**BT_3807 – Putative outer membrane protein, Bacteroides thetaiotaomicron**

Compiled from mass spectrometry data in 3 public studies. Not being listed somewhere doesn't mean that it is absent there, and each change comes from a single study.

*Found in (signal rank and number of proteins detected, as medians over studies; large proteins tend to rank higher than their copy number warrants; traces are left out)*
• cultured cells [#1200 of 2100 (2 studies, 1100 to 1200)]
• cultured cells (Bacteroides thetaiotaomicron with Agathobacter rectalis) [#1300 of 2000 (1 study)]

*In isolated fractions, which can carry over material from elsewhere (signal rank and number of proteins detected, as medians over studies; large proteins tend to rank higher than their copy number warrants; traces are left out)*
• cultured cells, membranes [#380 of 3200 (1 study)]

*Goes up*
• whole cells of Bacteroides thetaiotaomicron VPI-5482 | BT1221 (G6PDH) deletion vs wild type | 1.6x (n=6)

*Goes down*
• whole cells of Bacteroides thetaiotaomicron VPI-5482 | ppGpp0 in rokA deletion vs rokA deletion alone | 1.6x (n=5)